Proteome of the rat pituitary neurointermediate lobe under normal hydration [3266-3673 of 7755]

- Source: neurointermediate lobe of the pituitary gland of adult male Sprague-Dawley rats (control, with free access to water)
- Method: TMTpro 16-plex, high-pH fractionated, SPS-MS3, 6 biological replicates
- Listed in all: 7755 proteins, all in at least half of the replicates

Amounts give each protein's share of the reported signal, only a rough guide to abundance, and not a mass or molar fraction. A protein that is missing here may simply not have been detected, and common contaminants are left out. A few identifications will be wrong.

| gene name | accession | abundance (ppm) | found in |
| --- | --- | --- | --- |
| Dpp10 | Q0GLB6 | 83 | 6/6 |
| Smpd1 | Q5XIA6 | 83 | 6/6 |
| Rhot2 | Q7TSA0 | 83 | 6/6 |
| Celf6 | D4ABS9 | 83 | 6/6 |
| Cyp20a1 | F1LSK6 | 83 | 6/6 |
| Pyroxd2 | Q68FT3 | 83 | 6/6 |
| Szt2 | D3ZUQ8 | 83 | 6/6 |
| Prkra | G3V7J2 | 83 | 6/6 |
| Ap3m2 | P53678 | 83 | 6/6 |
| RGD1560220 | M0R6L8 | 83 | 6/6 |
| Ly6h | B5DFM3 | 83 | 6/6 |
| Prnp | P13852 | 83 | 6/6 |
| Daam1 | D4ABM3 | 82 | 6/6 |
| Stk32c | D4A3D9 | 82 | 6/6 |
| Il6st | F1LPK1 | 82 | 6/6 |
| Fbln1 | D3ZQ25 | 82 | 6/6 |
| Zfp800 | D3ZPQ4 | 82 | 6/6 |
| Usp48 | A0A0G2JUQ8 | 82 | 6/6 |
| Podxl | A0A0G2K2L1 | 82 | 6/6 |
| Armc8 | B4F7A2 | 82 | 6/6 |
| Acaa1a | F1LPD6 | 82 | 6/6 |
| Gpm6b | Q9JJK1 | 82 | 6/6 |
| Sf3b5 | D4A5T1 | 82 | 6/6 |
| LOC687565 | B0BNB2 | 82 | 6/6 |
| Dlg3 | Q62936 | 82 | 6/6 |
| Specc1l | Q2KN99 | 82 | 6/6 |
| Polr2c | Q5EB90 | 82 | 6/6 |
| Ppm1l | M0R5V1 | 82 | 6/6 |
| Fhod1 | A0A0G2JZ38 | 82 | 6/6 |
| Lemd3 | F1LWZ8 | 82 | 6/6 |
| Synpo2 | D4A702 | 82 | 6/6 |
| Dctn3 | D4A1B8 | 82 | 6/6 |
| Clcc1 | Q9WU61 | 82 | 6/6 |
| Cbr3 | B2GV72 | 82 | 6/6 |
| Apip | D3ZUI1 | 82 | 6/6 |
| Caskin2 | D4A9T0 | 82 | 6/6 |
| Hdgfl3 | Q923W4 | 82 | 6/6 |
| Chmp4b | M0RCH6 | 82 | 6/6 |
| Fsip2 | A0A096MJX4 | 82 | 6/6 |
| Aamdc | D3ZZQ4 | 82 | 6/6 |
| Nradd | Q8K5A9 | 81 | 6/6 |
| Sipa1l1 | Q5JCS7 | 81 | 6/6 |
| Sema6d | A0A0G2JZC4 | 81 | 6/6 |
| Gga3 | D3ZHG8 | 81 | 6/6 |
| Arl6ip5 | A0A0H2UHF6 | 81 | 6/6 |
| B3glct | A0A0G2JUT7 | 81 | 6/6 |
| Rasgrf2 | Q99JE4 | 81 | 6/6 |
| Cirbp | P60825 | 81 | 6/6 |
| Ufd1 | Q9ES53 | 81 | 6/6 |
| Arhgef11 | A0A0G2JZC6 | 81 | 6/6 |
| Top3b | D4A9Z2 | 81 | 6/6 |
| Fkbp9 | Q66H94 | 81 | 6/6 |
| Epm2aip1 | F1M471 | 81 | 6/6 |
| Tecpr2 | D4A6U4 | 81 | 6/6 |
| Faah | P97612 | 81 | 6/6 |
| Sec11c | Q9WTR7 | 81 | 6/6 |
| Atp7a | P70705 | 81 | 6/6 |
| Pde5a | O54735 | 81 | 6/6 |
| Man1a2 | D3ZR49 | 81 | 6/6 |
| Phf2 | F1LWX5 | 81 | 6/6 |
| Slc9a1 | P26431 | 81 | 6/6 |
| Ophn1 | P0CAX5 | 81 | 6/6 |
| Rapgef2 | A0A0G2JU11 | 81 | 6/6 |
| Ccdc25 | D4AAU6 | 81 | 6/6 |
| Bptf | A0A0G2K7N8 | 81 | 6/6 |
| Nup88 | O08658 | 81 | 6/6 |
| Glipr2 | F1M5V2 | 81 | 6/6 |
| Bpgm | Q7TP58 | 81 | 6/6 |
| Srrm1 | A0A0G2K4F6 | 81 | 6/6 |
| Clpb | Q6IRH7 | 81 | 6/6 |
| Cnn2 | D3ZRX9 | 81 | 6/6 |
| Mrpl41 | Q5BJX1 | 81 | 6/6 |
| Smoc1 | Q6IE50 | 80 | 6/6 |
| Nmral1 | D3ZDB9 | 80 | 6/6 |
| Slc30a9 | D3ZWW5 | 80 | 6/6 |
| Cpox | Q3B7D0 | 80 | 6/6 |
| RGD1306556 | A0A0G2JZ88 | 80 | 6/6 |
| Bbs2 | Q99MH9 | 80 | 6/6 |
| Gprasp2 | D4A542 | 80 | 6/6 |
| Zfp37 | O88553 | 80 | 6/6 |
| Llgl1 | G3V6I1 | 80 | 6/6 |
| Fmr1 | A0A0G2JZV8 | 80 | 6/6 |
| Neo1 | F1M0Z6 | 80 | 6/6 |
| Ufsp2 | Q5XIB4 | 80 | 6/6 |
| Bin2 | Q68FR2 | 80 | 6/6 |
| Armcx2 | Q642B5 | 80 | 6/6 |
| Dnajb14 | A0A0G2JTM9 | 80 | 6/6 |
| Lrch2 | D4A456 | 80 | 6/6 |
| Cdh1 | Q9R0T4 | 80 | 6/6 |
| Q7M0F7 | Q7M0F7 | 80 | 6/6 |
| Gosr2 | O35165 | 80 | 6/6 |
| Rab5a | M0RC99 | 80 | 6/6 |
| Qrich1 | A0A0G2JX16 | 80 | 6/6 |
| Nat10 | B5DFI0 | 80 | 6/6 |
| Akr1b8 | G3V786 | 80 | 6/6 |
| Prkd2 | Q5XIS9 | 80 | 6/6 |
| Rnf31 | E9PU29 | 80 | 6/6 |
| Mydgf | M0R3V4 | 80 | 6/6 |
| Mpdu1 | D3Z865 | 80 | 6/6 |
| Cnnm2 | Q5U2P1 | 80 | 6/6 |
| Pde1b | Q01066 | 80 | 6/6 |
| Gng3 | G3V8K2 | 80 | 6/6 |
| Elp6 | B2RYG8 | 80 | 6/6 |
| Cbx3 | Q5RJK5 | 80 | 6/6 |
| Cd59 | P27274 | 80 | 6/6 |
| Cdh5 | F1M7E5 | 80 | 6/6 |
| Eif2b3 | P70541 | 80 | 6/6 |
| Prorp | B5DF07 | 80 | 6/6 |
| Ufc1 | Q6BBI8 | 80 | 6/6 |
| Arl6ip1 | Q7TMZ5 | 80 | 6/6 |
| Eif4h | Q5XI72 | 80 | 6/6 |
| Bcat2 | O35854 | 80 | 6/6 |
| Mrpl45 | D4A104 | 80 | 6/6 |
| Abhd17b | Q6AY17 | 80 | 6/6 |
| Jpt2 | Q5BK20 | 80 | 6/6 |
| Exoc6 | F1M0F4 | 80 | 6/6 |
| Rmdn3 | Q66H15 | 79 | 6/6 |
| Ogfrl1 | Q4KLH3 | 79 | 6/6 |
| Hcls1 | Q68FX4 | 79 | 6/6 |
| Triobp | A0A0G2K1P8 | 79 | 6/6 |
| Ddah2 | Q6MG60 | 79 | 6/6 |
| Ggt5 | Q9QWE9 | 79 | 6/6 |
| Srr | Q76EQ0 | 79 | 6/6 |
| Dpyd | O89000 | 79 | 6/6 |
| Igh-6 | Q4QQW0 | 79 | 6/6 |
| Ascc1 | G3V619 | 79 | 6/6 |
| S100a11 | Q6B345 | 79 | 6/6 |
| Zc3h7b | A0A0G2K214 | 79 | 6/6 |
| Dynlrb1 | P62628 | 79 | 6/6 |
| Ero1lb | A0A0G2KAP1 | 79 | 6/6 |
| Fibp | Q6P775 | 79 | 6/6 |
| Dnajc9 | A8QIC3 | 79 | 6/6 |
| Arsb | B4F7E2 | 79 | 6/6 |
| Ghdc | D3ZX06 | 79 | 6/6 |
| Naa35 | Q6DKG0 | 79 | 6/6 |
| Snf8 | Q5RK19 | 79 | 6/6 |
| Sergef | D3ZN16 | 79 | 6/6 |
| Tacc1 | A0A0G2K9K2 | 79 | 6/6 |
| Dmac2l | Q5XIM4 | 79 | 6/6 |
| Scaper | F1LRM0 | 79 | 6/6 |
| Slc4a4 | A0A0H2UHB7 | 79 | 6/6 |
| Tacc2 | D3ZXK3 | 79 | 6/6 |
| Pecr | A0A0G2JVG4 | 79 | 6/6 |
| Rpl34 | B2RZD4 | 79 | 6/6 |
| Mrpl24 | Q66H47 | 78 | 6/6 |
| Sec61a1 | P61621 | 78 | 6/6 |
| RGD1563091 | A0A0G2JVW6 | 78 | 6/6 |
| Hccs | D3ZL85 | 78 | 6/6 |
| Tmsb4x | P62329 | 78 | 6/6 |
| Ppm1f | Q9WVR7 | 78 | 6/6 |
| Cyb5r2 | A0A0G2KB07 | 78 | 6/6 |
| Carm1 | A0A068FP44 | 78 | 6/6 |
| Uba5 | Q5M7A4 | 78 | 6/6 |
| Zfp92 | A0A0G2K279 | 78 | 6/6 |
| Agpat5 | G3V965 | 78 | 6/6 |
| Dars2 | Q3KRD0 | 78 | 6/6 |
| Mvb12a | Q6P777 | 78 | 6/6 |
| Tax1bp1 | Q66HA4 | 78 | 6/6 |
| Arpp19 | Q712U5 | 78 | 6/6 |
| Kif5a | A0A0G2K0Q2 | 78 | 6/6 |
| Slc25a13 | F1LZW6 | 78 | 6/6 |
| Tyw1 | B5DF48 | 78 | 6/6 |
| Ric8a | Q80ZG1 | 78 | 6/6 |
| LOC684233 | M0R3Z8 | 78 | 6/6 |
| Tbrg4 | Q5M9G9 | 78 | 6/6 |
| Rapgef1 | F1M8L9 | 78 | 6/6 |
| Rnf113a2 | Q67ER1 | 78 | 6/6 |
| Mrpl15 | A0A0G2K9B4 | 78 | 6/6 |
| LOC688869 | D3ZD09 | 78 | 6/6 |
| Mtss1 | A0A0G2K2D5 | 78 | 6/6 |
| Abca1 | F1LNL3 | 78 | 6/6 |
| G3bp1 | D3ZYS7 | 78 | 6/6 |
| Pdhx | A0A0G2JZH8 | 78 | 6/6 |
| Dpcd | Q6AYM4 | 78 | 6/6 |
| Mesd | Q5U2R7 | 78 | 6/6 |
| Ptrh2 | Q5XI86 | 78 | 6/6 |
| Snx3 | Q5U211 | 78 | 6/6 |
| Borcs6 | Q66H43 | 78 | 6/6 |
| Mrpl28 | D3ZJY1 | 77 | 6/6 |
| Plekhm2 | D4A932 | 77 | 6/6 |
| Gabarapl2 | P60522 | 77 | 6/6 |
| Fbxo3 | D4ABP9 | 77 | 6/6 |
| Entpd2 | Q5RJP4 | 77 | 6/6 |
| AABR07021955.1 | A0A0G2JU83 | 77 | 6/6 |
| Uckl1 | D3ZYQ8 | 77 | 6/6 |
| Rela | Q7TQN4 | 77 | 6/6 |
| Zng1 | Q99MB4 | 77 | 6/6 |
| Slc35b2 | Q497A2 | 77 | 6/6 |
| Sfxn5 | Q8CFD0 | 77 | 6/6 |
| RGD1305045 | D3ZQL1 | 77 | 6/6 |
| Abcb10 | Q5FVL8 | 77 | 6/6 |
| Rufy1 | F1LR42 | 77 | 6/6 |
| Pex14 | Q642G4 | 77 | 6/6 |
| Mras | P97538 | 77 | 6/6 |
| C8b | P55314 | 77 | 6/6 |
| Brk1 | D3ZUP5 | 77 | 6/6 |
| Eif2b4 | A0A096MIS3 | 77 | 6/6 |
| Nasp | Q66HD3 | 77 | 6/6 |
| Dnajc8 | A0A0G2K751 | 77 | 6/6 |
| Cpsf7 | Q5XI29 | 77 | 6/6 |
| Sdc4 | P34901 | 77 | 6/6 |
| Rbm6 | D4ACW0 | 77 | 6/6 |
| Srp14 | B2RYW7 | 77 | 6/6 |
| Bag1 | F1LRM5 | 77 | 6/6 |
| Spast | A0A0G2K590 | 77 | 6/6 |
| Ngly1 | Q5XI55 | 77 | 6/6 |
| Tceal5 | M0RDJ7 | 76 | 6/6 |
| Pdk1 | Q63065 | 76 | 6/6 |
| Stx5 | Q08851 | 76 | 6/6 |
| Tfip11 | Q5U2Y6 | 76 | 6/6 |
| Snx17 | Q6AYS6 | 76 | 6/6 |
| Emb | O88775 | 76 | 6/6 |
| Uqcc | Q32Q54 | 76 | 6/6 |
| Reps2 | A0A0G2K1L4 | 76 | 6/6 |
| Commd8 | B0K015 | 76 | 6/6 |
| Pex5l | Q925N3 | 76 | 6/6 |
| Plekho2 | D3Z9K4 | 76 | 6/6 |
| Bwk1 | Q6YDN8 | 76 | 6/6 |
| Rrm1 | Q5U2Q5 | 76 | 6/6 |
| Ndufc2 | Q5PQZ9 | 76 | 6/6 |
| Snap23 | O70377 | 75 | 6/6 |
| Arf4 | P61751 | 75 | 6/6 |
| Nlgn2 | Q62888 | 75 | 6/6 |
| F13a1 | G3V811 | 75 | 6/6 |
| Mtmr10 | G3V810 | 75 | 6/6 |
| Trappc2l | B2RYU6 | 75 | 6/6 |
| Olfml1 | Q66H86 | 75 | 6/6 |
| Msh2 | B1WBQ7 | 75 | 6/6 |
| Pomk | Q4V8A9 | 75 | 6/6 |
| Cstf3 | A0JPN7 | 75 | 6/6 |
| Rnf40 | Q8CJB9 | 75 | 6/6 |
| Entpd6 | Q9ER31 | 75 | 6/6 |
| Ppp1r8 | B1WC70 | 75 | 6/6 |
| Dmtn | B2GUY4 | 75 | 6/6 |
| Golph3l | A0A0G2K9Q1 | 75 | 6/6 |
| Pigg | M0RDM7 | 75 | 6/6 |
| LOC103694865 | A0A0G2JWR5 | 75 | 6/6 |
| Atp11c | D3ZFC5 | 75 | 6/6 |
| Wipi2 | Q6AY57 | 75 | 6/6 |
| Txndc17 | B0K010 | 75 | 6/6 |
| Smad4 | O70437 | 75 | 6/6 |
| Tp53i11 | B3DMA0 | 75 | 6/6 |
| Pip4k2a | Q9R0I8 | 75 | 6/6 |
| Agpat1 | Q6MG85 | 75 | 6/6 |
| Lgmn | Q5PPG2 | 75 | 6/6 |
| Ubxn7 | M0R9B9 | 75 | 6/6 |
| Parp10 | D3ZZ94 | 74 | 6/6 |
| Dpy30 | G3V946 | 74 | 6/6 |
| Alad | P06214 | 74 | 6/6 |
| Cpne8 | B5DEX3 | 74 | 6/6 |
| Ncoa5 | D3ZEI6 | 74 | 6/6 |
| Cox17 | Q76MV3 | 74 | 6/6 |
| Golm1 | D4AEL2 | 74 | 6/6 |
| Strn4 | F1M6V8 | 74 | 6/6 |
| Chit1 | A0S5V8 | 74 | 6/6 |
| Dip2a | F1LZ43 | 74 | 6/6 |
| Ube2k | D3ZXS8 | 74 | 6/6 |
| Slc44a2 | B4F795 | 74 | 6/6 |
| Plat | P19637 | 74 | 6/6 |
| Cpxm1 | D3ZW78 | 74 | 6/6 |
| Pdcd6 | G3V7W1 | 74 | 6/6 |
| Wdr20 | A0A0G2K2B7 | 74 | 6/6 |
| Adam17 | Q9Z1K9 | 74 | 6/6 |
| Ptpn12 | G3V7Q4 | 74 | 6/6 |
| Ddhd1 | Q3ZAU5 | 74 | 6/6 |
| Arglu1 | Q5BJT0 | 74 | 6/6 |
| Nes | P21263 | 74 | 6/6 |
| Esrp1 | B2RYD2 | 74 | 6/6 |
| LOC365985 | M0R7U1 | 74 | 6/6 |
| Abca8 | D3ZAE9 | 74 | 6/6 |
| Ptges3 | B2GV92 | 74 | 6/6 |
| Fam219a | D4AAI7 | 74 | 6/6 |
| Itgb2 | B2RYB8 | 74 | 6/6 |
| Dnajb12 | Q5FVC4 | 74 | 6/6 |
| Tmem63c | D3ZNF5 | 74 | 6/6 |
| Galns | A0A0G2K4H6 | 74 | 6/6 |
| Selenof | Q923V8 | 74 | 6/6 |
| Mxra8 | A0A0G2KB26 | 74 | 6/6 |
| Ikbkb | G3V8H5 | 74 | 6/6 |
| Dnajb6 | Q6AYU3 | 74 | 6/6 |
| Arih2 | D3ZJB8 | 74 | 6/6 |
| P3h4 | Q64375 | 74 | 6/6 |
| Upp1 | Q499V1 | 74 | 6/6 |
| Mtx2 | Q5U1Z9 | 74 | 6/6 |
| Mrpl22 | P0C2C0 | 74 | 6/6 |
| Txlng | A0A0G2QC39 | 73 | 6/6 |
| Renbp | P51607 | 73 | 6/6 |
| Epdr1 | Q5XII0 | 73 | 6/6 |
| Mrpl16 | Q5M818 | 73 | 6/6 |
| Phf3 | D3ZKI5 | 73 | 6/6 |
| Cspg4 | F1LS79 | 73 | 6/6 |
| Smek2 | D3ZCR4 | 73 | 6/6 |
| Uqcrh | Q5M9I5 | 73 | 6/6 |
| Tcea1 | Q4KLL0 | 73 | 6/6 |
| Dhx16 | Q6MG13 | 73 | 6/6 |
| Rpa3 | D4A845 | 73 | 6/6 |
| Mob3b | D3ZCN1 | 73 | 6/6 |
| Ncoa2 | F1MA61 | 73 | 6/6 |
| Acsm3 | Q6SKG1 | 73 | 6/6 |
| Ndufb9 | B2RYW3 | 73 | 6/6 |
| Ndufb11 | D4A7L4 | 73 | 6/6 |
| Eef1e1 | B2RYN3 | 73 | 6/6 |
| Ralbp1 | Q5FVT1 | 73 | 6/6 |
| Pten | O54857 | 73 | 6/6 |
| Slc35g2 | Q5M7A3 | 73 | 6/6 |
| Grhpr | B0BN46 | 73 | 6/6 |
| Pld2 | F1LPQ4 | 73 | 6/6 |
| Pdk3 | B5DFI9 | 73 | 6/6 |
| Cspg5 | Q9ERQ6 | 73 | 6/6 |
| Plekhf2 | B1WBV4 | 73 | 6/6 |
| Ripor1 | Q4FZU8 | 73 | 6/6 |
| Fam40a | G3V8E2 | 73 | 6/6 |
| Ppfibp2 | G3V9H6 | 72 | 6/6 |
| Commd1 | B0BNB1 | 72 | 6/6 |
| Sema4a | F7F3I7 | 72 | 6/6 |
| Stom | Q5XI04 | 72 | 6/6 |
| Slc27a4 | G3V7V3 | 72 | 6/6 |
| Arhgef40 | A0A0G2JZE7 | 72 | 6/6 |
| Hspa14 | Q6AYB4 | 72 | 6/6 |
| Loh12cr1 | B1H257 | 72 | 6/6 |
| Ndel1 | Q78PB6 | 72 | 6/6 |
| Gpc4 | Q642B0 | 72 | 6/6 |
| Dstyk | Q6XUX2 | 72 | 6/6 |
| Tmem184b | A0A0G2K0C2 | 72 | 6/6 |
| Safb2 | M0R6E6 | 72 | 6/6 |
| Sult4a1 | P63047 | 72 | 6/6 |
| Kif1c | F1M9C8 | 72 | 6/6 |
| Mtif2 | Q68FQ5 | 72 | 6/6 |
| Champ1 | B5DEG7 | 72 | 6/6 |
| Fads2 | Q9Z122 | 72 | 6/6 |
| Hddc3 | D4A500 | 72 | 6/6 |
| Psmd9 | G3V9P0 | 72 | 6/6 |
| Fhit | Q9JIX3 | 72 | 6/6 |
| Dap | Q9QX67 | 72 | 6/6 |
| Cacna1b | E1AW38 | 72 | 6/6 |
| Klkb1 | P14272 | 72 | 6/6 |
| Stx7 | O70257 | 72 | 6/6 |
| LOC690000 | D3ZWS2 | 72 | 6/6 |
| RGD1311805 | Q5PPI8 | 72 | 6/6 |
| Emc8 | Q5FVL2 | 72 | 6/6 |
| Dnajc2 | Q7TQ20 | 71 | 6/6 |
| Ppif | P29117 | 71 | 6/6 |
| Nxn | D4A0M2 | 71 | 6/6 |
| Htatip2 | A0A0G2QC15 | 71 | 6/6 |
| Trim32 | Q66H79 | 71 | 6/6 |
| Snx12 | A0A096MKE2 | 71 | 6/6 |
| Stx2 | P50279 | 71 | 6/6 |
| Sgtb | Q80W98 | 71 | 6/6 |
| RGD1311021 | D4A1B2 | 71 | 6/6 |
| Gsk3a | P18265 | 71 | 6/6 |
| Iws1 | A0A0G2JWE3 | 71 | 6/6 |
| Ppp4r3a | D4ABC4 | 71 | 6/6 |
| Tars2 | Q68FW7 | 71 | 6/6 |
| Dis3l2 | A0A0G2K6W6 | 71 | 5/6 |
| Snrnp40 | D4A944 | 71 | 6/6 |
| Rps15 | P62845 | 71 | 6/6 |
| Pgp | D3ZDK7 | 71 | 6/6 |
| Diablo | Q5RK17 | 71 | 6/6 |
| Agps | Q9EQR2 | 71 | 6/6 |
| Rgs3 | A0A0G2K1B5 | 71 | 6/6 |
| Tmod1 | P70567 | 71 | 6/6 |
| Tor1a | Q68G38 | 71 | 6/6 |
| Abcb8 | Q5RKI8 | 71 | 6/6 |
| Rida | P52759 | 71 | 6/6 |
| Ppwd1 | D3ZVP6 | 71 | 6/6 |
| Tab1 | A0A0U1RRU5 | 71 | 6/6 |
| Ndufs8 | B0BNE6 | 71 | 6/6 |
| Klhl13 | F1LM44 | 71 | 6/6 |
| Pacs2 | D3ZJG4 | 71 | 6/6 |
| Arhgef18 | F1LT94 | 71 | 6/6 |
| Gulp1 | Q5PQS4 | 70 | 6/6 |
| Naa10 | D3ZUQ2 | 70 | 6/6 |
| Loxl1 | Q5FWS5 | 70 | 6/6 |
| Srp19 | B2RZ66 | 70 | 6/6 |
| Mapk3 | P21708 | 70 | 6/6 |
| Casp3 | P55213 | 70 | 6/6 |
| Erlin1 | B1WBY7 | 70 | 6/6 |
| Tfpi | Q02445 | 70 | 6/6 |
| Letmd1 | B0K026 | 70 | 6/6 |
| Dtd2 | B0K034 | 70 | 6/6 |
| Prdx4 | Q9Z0V5 | 70 | 6/6 |
| Zyg11b | F1M8P2 | 70 | 6/6 |
| Epn2 | F1LQ45 | 70 | 6/6 |
| Rab6b | A0A0G2JT78 | 70 | 6/6 |
| Sec11a | P42667 | 70 | 6/6 |
| Faim2 | O88407 | 70 | 6/6 |
| Tinagl1 | Q9EQT5 | 70 | 6/6 |
| Clk2 | A0A0G2K5Q8 | 70 | 6/6 |
| Apoc1 | P19939 | 70 | 6/6 |
| Aftph | D3ZQQ1 | 70 | 6/6 |
| Ociad1 | Q5XIG4 | 70 | 6/6 |
| Pnkp | A0A0G2JUH4 | 70 | 6/6 |
| Tpd52l1 | Q499Q2 | 70 | 6/6 |
| Smap2 | B1WBX6 | 70 | 6/6 |
| Ptgs1 | Q63921 | 70 | 6/6 |
| Trim26 | A0A0G2K415 | 70 | 6/6 |
| Grm7 | P35400 | 70 | 6/6 |
| Pepd | Q5I0D7 | 70 | 6/6 |
| Pafah1b3 | O35263 | 70 | 6/6 |
| M6pr | Q6AY20 | 70 | 6/6 |
| Brinp1 | G3V6Q9 | 70 | 6/6 |
| Parn | A0A0G2K6N8 | 69 | 6/6 |
| Fbll1 | D3ZVA5 | 69 | 6/6 |
| Wdr82 | M0R565 | 69 | 6/6 |
| Btf3 | Q5U3Y8 | 69 | 6/6 |
| Sema4d | D3ZYR4 | 69 | 6/6 |
| Scn9a | O08562 | 69 | 6/6 |
| Sp100 | F7FPF5 | 69 | 6/6 |